**Phosphoproteome of human SGBS cells after 12 days of adipogenic induction without rosiglitazone versus preadipocytes [1-261 of 3140]**

Confluent human SGBS preadipocytes were compared with cells taken through 12 days of serum-free adipogenic medium containing insulin, cortisol, triiodothyronine and, at first, dexamethasone and IBMX. These cells received solvent in place of the PPARγ agonist rosiglitazone normally used in the protocol, so their conversion to fat cells is expected to be partial. Phosphopeptides were enriched from whole-cell lysates.

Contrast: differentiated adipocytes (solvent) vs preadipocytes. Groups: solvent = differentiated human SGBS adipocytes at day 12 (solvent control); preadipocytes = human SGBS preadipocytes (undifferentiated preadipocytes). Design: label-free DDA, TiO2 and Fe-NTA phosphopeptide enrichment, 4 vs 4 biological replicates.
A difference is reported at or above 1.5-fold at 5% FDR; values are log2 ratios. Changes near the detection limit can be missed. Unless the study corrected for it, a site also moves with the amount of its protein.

Of 6397 phosphorylation sites compared, 1636 were higher and 1504 lower in “solvent” than in “preadipocytes”.

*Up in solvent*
Gene name	Residue	Protein id	Protein	Log2 ratio
PLIN1	S436	O60240	Perilipin-1	+9.3
PLIN1	S408	O60240	Perilipin-1	+7.6
LIPE	S855	Q05469	Hormone-sensitive lipase	+6.6
MAP4K4	T834	O95819	Mitogen-activated protein kinase kinase kinase kinase 4	+6.4
ACACB	S91	O00763	Acetyl-CoA carboxylase 2	+6.2
GAS2L3	T22	Q86XJ1	GAS2-like protein 3	+6.1
PCDH7	S989	O60245	Protocadherin-7	+6.1
CYBRD1	T285	Q53TN4	Plasma membrane ascorbate-dependent reductase CYBRD1	+6.0
CYBRD1	S260	Q53TN4	Plasma membrane ascorbate-dependent reductase CYBRD1	+6.0
SAMHD1	S18	Q9Y3Z3	Deoxynucleoside triphosphate triphosphohydrolase SAMHD1	+5.8
RHBDF1	S390	Q96CC6	Inactive rhomboid protein 1	+5.5
AP2M1	T156	Q96CW1	AP-2 complex subunit mu	+5.4
CAP1	S295	Q01518	Adenylyl cyclase-associated protein 1	+5.4
MAP1B	S970	P46821	Microtubule-associated protein 1B	+5.3
LPIN1	S162	Q14693	Phosphatidate phosphatase LPIN1	+5.3
EMD	S171	P50402	Emerin	+5.3
AHNAK	T99	Q09666	Neuroblast differentiation-associated protein AHNAK	+5.2
SNX1	S25	Q13596	Sorting nexin-1	+5.1
RFTN1	S450	Q14699	Raftlin	+4.9
SCRIB	T475	Q14160	Protein scribble homolog	+4.9
AKAP12	S651	Q02952	A-kinase anchor protein 12	+4.8
FBN1	S2702	P35555	Fibrillin-1	+4.7
SRGAP1	S932	Q7Z6B7	SLIT-ROBO Rho GTPase-activating protein 1	+4.7
AHNAK	S115	Q09666	Neuroblast differentiation-associated protein AHNAK	+4.7
SPTBN1	T2328	Q01082	Spectrin beta chain, non-erythrocytic 1	+4.7
SH3D19	S150	Q5HYK7	SH3 domain-containing protein 19	+4.6
SLC16A1	T466	P53985	Monocarboxylate transporter 1	+4.5
EPS8	S625	Q12929	Epidermal growth factor receptor kinase substrate 8	+4.5
SLC4A7	S242	Q9Y6M7	Sodium bicarbonate cotransporter 3	+4.5
CLK2	S50	P49760	Dual specificity protein kinase CLK2	+4.5
RER1	S95	O15258	Protein RER1	+4.5
TJP2	S978	Q9UDY2	Tight junction protein 2	+4.5
PACS1	T504	Q6VY07	Phosphofurin acidic cluster sorting protein 1	+4.5
TNS2	S455	Q63HR2	Tensin-2	+4.4
JPH2	T490	Q9BR39	Junctophilin-2	+4.4
EMD	S173	P50402	Emerin	+4.4
ACSS2	T264	Q9NR19	Acetyl-coenzyme A synthetase, cytoplasmic	+4.3
PPP1R12C	S559	Q9BZL4	Protein phosphatase 1 regulatory subunit 12C	+4.3
SH3D19	S369	Q5HYK7	SH3 domain-containing protein 19	+4.3
SPTAN1	S1031	Q13813	Spectrin alpha chain, non-erythrocytic 1	+4.3
WAC	S64	Q9BTA9	WW domain-containing adapter protein with coiled-coil	+4.3
MARCKS	S159	P29966	Myristoylated alanine-rich C-kinase substrate	+4.3
MARCKS	S163	P29966	Myristoylated alanine-rich C-kinase substrate	+4.2
KANK2	S171 and/or S172	Q63ZY3	KN motif and ankyrin repeat domain-containing protein 2	+4.2
SPTAN1	S1029	Q13813	Spectrin alpha chain, non-erythrocytic 1	+4.1
FNBP1L	S505	Q5T0N5	Formin-binding protein 1-like	+4.1
MYH10	S1975	P35580	Myosin-10	+4.1
ACSS2	S267	Q9NR19	Acetyl-coenzyme A synthetase, cytoplasmic	+4.0
REEP3	T201	Q6NUK4	Receptor expression-enhancing protein 3	+4.0
LMOD1	S516	P29536	Leiomodin-1	+4.0
NAV1	S452	Q8NEY1	Neuron navigator 1	+4.0
HS1BP3	S194	Q53T59	HCLS1-binding protein 3	+4.0
EPB41L3	T492	Q9Y2J2	Band 4.1-like protein 3	+4.0
SPTBN1	S2314	Q01082	Spectrin beta chain, non-erythrocytic 1	+4.0
PCDH7	S1011	O60245	Protocadherin-7	+3.9
SLC38A10	S997	Q9HBR0	Solute carrier family 38 member 10	+3.9
ACSS2	S265	Q9NR19	Acetyl-coenzyme A synthetase, cytoplasmic	+3.9
STIM1	S608	Q13586	Stromal interaction molecule 1	+3.9
REEP3	S210	Q6NUK4	Receptor expression-enhancing protein 3	+3.9
ERBIN	S852	Q96RT1	Erbin	+3.9
MYH10	S1952	P35580	Myosin-10	+3.8
IGFBP5	S116	P24593	Insulin-like growth factor-binding protein 5	+3.8
PTPRG	S1182	P23470	Receptor-type tyrosine-protein phosphatase gamma	+3.8
VDR	S392	P11473	Vitamin D3 receptor	+3.8
PCYT1A	S323	P49585	Choline-phosphate cytidylyltransferase A	+3.8

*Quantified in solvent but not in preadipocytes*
Symbol	Residue	Protein id	Protein	Replicates detected
PTK2B	S778	Q14289	Protein-tyrosine kinase 2-beta	4/4
LIPE	S853	Q05469	Hormone-sensitive lipase	4/4
TCEA1	S97	P23193	Transcription elongation factor A protein 1	4/4
PALLD	S479 and/or S484	Q8WX93	Palladin	4/4
LPAR1	S358	Q92633	Lysophosphatidic acid receptor 1	4/4
MAP1B	S1690	P46821	Microtubule-associated protein 1B	4/4
LIPE	S961	Q05469	Hormone-sensitive lipase	4/4
AKAP12	S806	Q02952	A-kinase anchor protein 12	4/4
KIAA1549L	S1469	Q6ZVL6	UPF0606 protein KIAA1549L	4/4
PLIN1	S81	O60240	Perilipin-1	4/4
ABL1	S265 and/or T267	P00519	Tyrosine-protein kinase ABL1	4/4
PPL	S14	O60437	Periplakin	4/4
TNRC18	S2884	O15417	Trinucleotide repeat-containing gene 18 protein	4/4
CYBRD1	S262	Q53TN4	Plasma membrane ascorbate-dependent reductase CYBRD1	4/4
LIPE	T813	Q05469	Hormone-sensitive lipase	4/4
AKAP13	S1565	Q12802	A-kinase anchor protein 13	4/4
DOP1B	T165	Q9Y3R5	Protein DOP1B	4/4
TP53I11	S14	O14683	Tumor protein p53-inducible protein 11	4/4
PPP1R11	S58	O60927	E3 ubiquitin-protein ligase PPP1R11	4/4
CDC42EP1	S70	Q00587	Cdc42 effector protein 1	4/4
ESYT2	T705	A0FGR8	Extended synaptotagmin-2	4/4
MTUS1	T551 and/or S554	Q9ULD2	Microtubule-associated tumor suppressor 1	4/4
CYBRD1	S253	Q53TN4	Plasma membrane ascorbate-dependent reductase CYBRD1	4/4
IL1RAP	S557	Q9NPH3	Interleukin-1 receptor accessory protein	4/4
ARVCF	T838 and/or T845	O00192	Splicing regulator ARVCF	4/4
MIA3	T1733 and/or T1735	Q5JRA6	Transport and Golgi organization protein 1 homolog	4/4
SH3RF3	S381	Q8TEJ3	E3 ubiquitin-protein ligase SH3RF3	4/4
FASN	S1174	P49327	Fatty acid synthase	4/4
OXR1	S91	Q8N573	Oxidation resistance protein 1	4/4
SAMHD1	T21	Q9Y3Z3	Deoxynucleoside triphosphate triphosphohydrolase SAMHD1	4/4
ATP13A1	S899	Q9HD20	Endoplasmic reticulum transmembrane helix translocase	4/4
CCNYL1	S105	Q8N7R7	Cyclin-Y-like protein 1	4/4
JCAD	S1307	Q9P266	Junctional cadherin 5-associated protein	4/4
LPAR1	S347	Q92633	Lysophosphatidic acid receptor 1	4/4
PPIB	T187	P23284	Peptidyl-prolyl cis-trans isomerase B	4/4
ARHGAP21	S443	Q5T5U3	Rho GTPase-activating protein 21	4/4
FAM53A	S367 and/or S368 and/or S376	Q6NSI3	Protein FAM53A	4/4
ARHGAP21	S459	Q5T5U3	Rho GTPase-activating protein 21	4/4
LPAR1	S346	Q92633	Lysophosphatidic acid receptor 1	4/4
CRTC1	S172	Q6UUV9	CREB-regulated transcription coactivator 1	4/4
UBE2J1	T267	Q9Y385	Ubiquitin-conjugating enzyme E2 J1	4/4
CAVIN2	S25	O95810	Caveolae-associated protein 2	4/4
PLEKHG2	T1257 and/or S1266	Q9H7P9	Pleckstrin homology domain-containing family G member 2	4/4
REPS1	S274	Q96D71	RalBP1-associated Eps domain-containing protein 1	4/4
PRKAR2B	S114	P31323	cAMP-dependent protein kinase type II-beta regulatory subunit	4/4
TEX2	S222	Q8IWB9	Testis-expressed protein 2	4/4
EHBP1	T785	Q8NDI1	EH domain-binding protein 1	4/4
ACIN1	T563	Q9UKV3	Apoptotic chromatin condensation inducer in the nucleus	4/4
FANCD2	T566	Q9BXW9	Fanconi anemia group D2 protein	4/4
ARHGEF12	S41	Q9NZN5	Rho guanine nucleotide exchange factor 12	4/4
ACACB	S35	O00763	Acetyl-CoA carboxylase 2	4/4
FBLN2	T274	P98095	Fibulin-2	4/4
MIEF1	S94	Q9NQG6	Mitochondrial dynamics protein MIEF1	4/4
CAVIN2	S24	O95810	Caveolae-associated protein 2	4/4
SCRIB	S1309	Q14160	Protein scribble homolog	4/4
PPP1R1B	S102	Q9UD71	Protein phosphatase 1 regulatory subunit 1B	4/4
PTPN11	S548	Q06124	Tyrosine-protein phosphatase non-receptor type 11	4/4
STK10	S20	O94804	Serine/threonine-protein kinase 10	4/4
TNKS1BP1	S237	Q9C0C2	182 kDa tankyrase-1-binding protein	4/4
SCAMP3	S76	O14828	Secretory carrier-associated membrane protein 3	4/4
AKAP12	S645 and/or T646	Q02952	A-kinase anchor protein 12	4/4
SCD	T199	O00767	Stearoyl-CoA desaturase	4/4
RAB23	S202	Q9ULC3	Ras-related protein Rab-23	4/4
MAF1	S70	Q9H063	Repressor of RNA polymerase III transcription MAF1 homolog	4/4
MTM1	S221	Q13496	Myotubularin	4/4

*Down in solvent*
Symbol	Residue	Protein id	Name	Log2 ratio
FLNC	S2233	Q14315	Filamin-C	-10.0
AHNAK	S3426	Q09666	Neuroblast differentiation-associated protein AHNAK	-9.7
MARCKS	S170	P29966	Myristoylated alanine-rich C-kinase substrate	-9.7
NUCKS1	S181	Q9H1E3	Nuclear ubiquitous casein and cyclin-dependent kinase substrate 1	-9.0
TNS1	S1281	Q9HBL0	Tensin-1	-8.5
THRAP3	S682	Q9Y2W1	Thyroid hormone receptor-associated protein 3	-8.4
TPI1	S21	P60174	Triosephosphate isomerase	-7.9
SRSF9	S204	Q13242	Serine/arginine-rich splicing factor 9	-7.5
ATXN2L	S449	Q8WWM7	Ataxin-2-like protein	-7.3
RBM15	S294	Q96T37	RNA-binding protein 15	-6.9
SRRM2	S1081	Q9UQ35	Serine/arginine repetitive matrix protein 2	-6.8
SRRM2	T2583	Q9UQ35	Serine/arginine repetitive matrix protein 2	-6.8
PDCD4	S94	Q53EL6	Programmed cell death protein 4	-6.7
TPD52L2	S166	O43399	Tumor protein D54	-6.7
ZC3H18	S536	Q86VM9	Zinc finger CCCH domain-containing protein 18	-6.5
SRRM1	S738	Q8IYB3	Serine/arginine repetitive matrix protein 1	-6.5
SAMD4A	S420	Q9UPU9	Protein Smaug homolog 1	-6.4
LARP4B	S498	Q92615	La-related protein 4B	-6.4
KANK2	S375	Q63ZY3	KN motif and ankyrin repeat domain-containing protein 2	-6.4
SERBP1	S202	Q8NC51	SERPINE1 mRNA-binding protein 1	-6.2
SRRM2	S1079	Q9UQ35	Serine/arginine repetitive matrix protein 2	-6.1
SNTB2	S95	Q13425	Beta-2-syntrophin	-6.1
EGLN1	S125	Q9GZT9	Egl nine homolog 1	-6.0
ACLY	S481	P53396	ATP-citrate synthase	-6.0
SKIC2	S256	Q15477	Superkiller complex protein 2	-5.9
EEF1D	S133	P29692	Elongation factor 1-delta	-5.9
ARGLU1	S77	Q9NWB6	Arginine and glutamate-rich protein 1	-5.9
TXLNA	S515	P40222	Alpha-taxilin	-5.8
PKM	S37	P14618	Pyruvate kinase PKM	-5.8
LMO7	S1593	Q8WWI1	LIM domain only protein 7	-5.8
SRSF9	S189 and/or S193	Q13242	Serine/arginine-rich splicing factor 9	-5.7
VIM	S5	P08670	Vimentin	-5.7
VIRMA	S1579	Q69YN4	Protein virilizer homolog	-5.7
VIM	S7	P08670	Vimentin	-5.7
YTHDC1	S419	Q96MU7	YTH domain-containing protein 1	-5.7
MAP1A	S1600	P78559	Microtubule-associated protein 1A	-5.7
LIMA1	S369	Q9UHB6	LIM domain and actin-binding protein 1	-5.6
TFEB	S423	P19484	Transcription factor EB	-5.6
IRS2	S620	Q9Y4H2	Insulin receptor substrate 2	-5.6
ARFGAP1	S361	Q8N6T3	ADP-ribosylation factor GTPase-activating protein 1	-5.6
CCDC86	S58	Q9H6F5	Coiled-coil domain-containing protein 86	-5.6
SRRM2	S1132	Q9UQ35	Serine/arginine repetitive matrix protein 2	-5.6
VIM	S39	P08670	Vimentin	-5.5
RIPOR1	S351	Q6ZS17	Rho family-interacting cell polarization regulator 1	-5.5
ACIN1	S1004	Q9UKV3	Apoptotic chromatin condensation inducer in the nucleus	-5.5
CALD1	S789	Q05682	Caldesmon	-5.5
SRRM2	S1179	Q9UQ35	Serine/arginine repetitive matrix protein 2	-5.5
ACIN1	T999	Q9UKV3	Apoptotic chromatin condensation inducer in the nucleus	-5.5
MAP2K2	T396	P36507	Dual specificity mitogen-activated protein kinase kinase 2	-5.4
SNX12	S73	Q9UMY4	Sorting nexin-12	-5.4
PJA1	S70	Q8NG27	E3 ubiquitin-protein ligase Praja-1	-5.4
AKT1	S126	P31749	RAC-alpha serine/threonine-protein kinase	-5.3
PJA1	S68	Q8NG27	E3 ubiquitin-protein ligase Praja-1	-5.3
OPTN	S342	Q96CV9	Optineurin	-5.3
CDK16	S153	Q00536	Cyclin-dependent kinase 16	-5.2
CEP170	T960	Q5SW79	Centrosomal protein of 170 kDa	-5.2
ARHGEF2	S174	Q92974	Rho guanine nucleotide exchange factor 2	-5.2
RBM25	S677	P49756	RNA-binding protein 25	-5.1
PHLDB2	T898	Q86SQ0	Pleckstrin homology-like domain family B member 2	-5.1
SH3PXD2A	S421	Q5TCZ1	SH3 and PX domain-containing protein 2A	-5.1
TBC1D10B	S22	Q4KMP7	TBC1 domain family member 10B	-5.1
TJAP1	T422	Q5JTD0	Tight junction-associated protein 1	-5.1
YTHDC1	S308	Q96MU7	YTH domain-containing protein 1	-5.1
BCL10	S138	O95999	B-cell lymphoma/leukemia 10	-5.1
SIPA1L3	S146	O60292	Signal-induced proliferation-associated 1-like protein 3	-5.1

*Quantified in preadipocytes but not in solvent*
Gene	Residue	Accession	Name	Replicates detected
RBMX	S352	P38159	RNA-binding motif protein, X chromosome	4/4
THRAP3	S243	Q9Y2W1	Thyroid hormone receptor-associated protein 3	4/4
VIM	S25	P08670	Vimentin	4/4
VIM	T20 and/or S22	P08670	Vimentin	4/4
RBM10	S723	P98175	RNA-binding protein 10	4/4
LMNA	T394	P02545	Prelamin-A/C	4/4
LIMA1	S374	Q9UHB6	LIM domain and actin-binding protein 1	4/4
CCDC86	S18	Q9H6F5	Coiled-coil domain-containing protein 86	4/4
FNDC3B	S208	Q53EP0	Fibronectin type III domain-containing protein 3B	4/4
GIGYF2	S236	Q6Y7W6	GRB10-interacting GYF protein 2	4/4
PDHA1	S232	P08559	Pyruvate dehydrogenase E1 component subunit alpha, somatic form, mitochondrial	4/4
SRRM2	T1492	Q9UQ35	Serine/arginine repetitive matrix protein 2	4/4
RBM10	S718	P98175	RNA-binding protein 10	4/4
MAP1S	S657	Q66K74	Microtubule-associated protein 1S	4/4
CLDN11	S198	O75508	Claudin-11	4/4
LMCD1	S16	Q9NZU5	LIM and cysteine-rich domains protein 1	4/4
PDLIM4	T124 and/or S132	P50479	PDZ and LIM domain protein 4	4/4
PEAK1	S281	Q9H792	Inactive tyrosine-protein kinase PEAK1	4/4
EML3	S176	Q32P44	Echinoderm microtubule-associated protein-like 3	4/4
TRA2A	S84 and/or S86 and/or T88	Q13595	Transformer-2 protein homolog alpha	4/4
LARP1	T649	Q6PKG0	La-related protein 1	4/4
KLC2	S582	Q9H0B6	Kinesin light chain 2	4/4
AHNAK	S2397	Q09666	Neuroblast differentiation-associated protein AHNAK	4/4
EPS8L2	S570	Q9H6S3	Epidermal growth factor receptor kinase substrate 8-like protein 2	4/4
SASH1	S721	O94885	SAM and SH3 domain-containing protein 1	4/4
YRDC	S37	Q86U90	Threonylcarbamoyl-AMP synthase	4/4
ALDOA	S39	P04075	Fructose-bisphosphate aldolase A	4/4
SRRM2	S2121	Q9UQ35	Serine/arginine repetitive matrix protein 2	4/4
ATXN2	S624	Q99700	Ataxin-2	4/4
MAP4	S928	P27816	Microtubule-associated protein 4	4/4
CTNNB1	S191	P35222	Catenin beta-1	4/4
MAP3K20	S637 and/or T639	Q9NYL2	Mitogen-activated protein kinase kinase kinase 20	4/4
DYRK1B	Y273 and/or S276	Q9Y463	Dual specificity tyrosine-phosphorylation-regulated kinase 1B	4/4
PPFIA1	S763	Q13136	Liprin-alpha-1	4/4
RALGPS2	T361	Q86X27	Ras-specific guanine nucleotide-releasing factor RalGPS2	4/4
PCM1	S65	Q15154	Pericentriolar material 1 protein	4/4
TERF2IP	S203	Q9NYB0	Telomeric repeat-binding factor 2-interacting protein 1	4/4
PTPN14	S465	Q15678	Tyrosine-protein phosphatase non-receptor type 14	4/4
PPIG	S687	Q13427	Peptidyl-prolyl cis-trans isomerase G	4/4
WNK1	S2372	Q9H4A3	Serine/threonine-protein kinase WNK1	4/4
TJP2	S266	Q9UDY2	Tight junction protein 2	4/4
PDLIM7	S247	Q9NR12	PDZ and LIM domain protein 7	4/4
VIM	T63	P08670	Vimentin	4/4
PALM2AKAP2	S979	Q9Y2D5	PALM2-AKAP2 fusion protein	4/4
CDK12	T893	Q9NYV4	Cyclin-dependent kinase 12	4/4
ATXN2L	S335	Q8WWM7	Ataxin-2-like protein	4/4
DOCK7	S1383	Q96N67	Dedicator of cytokinesis protein 7	4/4
SASH1	S407	O94885	SAM and SH3 domain-containing protein 1	4/4
TNIK	S707	Q9UKE5	TRAF2 and NCK-interacting protein kinase	4/4
SRRM1	T718	Q8IYB3	Serine/arginine repetitive matrix protein 1	4/4
PWP1	S485	Q13610	Periodic tryptophan protein 1 homolog	4/4
RAI14	T249	Q9P0K7	Ankycorbin	4/4
ZC3H13	S242	Q5T200	Zinc finger CCCH domain-containing protein 13	4/4
PRRC2A	S1219	P48634	Protein PRRC2A	4/4
PLEC	S1435	Q15149	Plectin	4/4
RBM15B	S109	Q8NDT2	Putative RNA-binding protein 15B	4/4
WIPI2	S413	Q9Y4P8	WD repeat domain phosphoinositide-interacting protein 2	4/4
VDAC1	S104	P21796	Non-selective voltage-gated ion channel VDAC1	4/4
MTCL1	S1514	Q9Y4B5	Microtubule cross-linking factor 1	4/4
AHNAK	S1452	Q09666	Neuroblast differentiation-associated protein AHNAK	4/4
PPFIA1	S1172	Q13136	Liprin-alpha-1	4/4
KHSRP	S181	Q92945	Far upstream element-binding protein 2	4/4
GAPDH	S210	P04406	Glyceraldehyde-3-phosphate dehydrogenase	4/4
ZYX	T270	Q15942	Zyxin	4/4
TRIP11	S1891	Q15643	Thyroid receptor-interacting protein 11	4/4
LMNB2	T34	Q03252	Lamin-B2	4/4

Induced cells gain sites on lipolytic, lipid-droplet and lipogenic proteins such as PLIN1, LIPE and ACACB. Preadipocytes carry more phosphorylation on vimentin, filamin-C, MARCKS and many splicing factors (SRRM1, SRRM2, SRSF9), in line with a fibroblast-like state. The difference combines adipogenic conversion with 12 extra days in a different medium.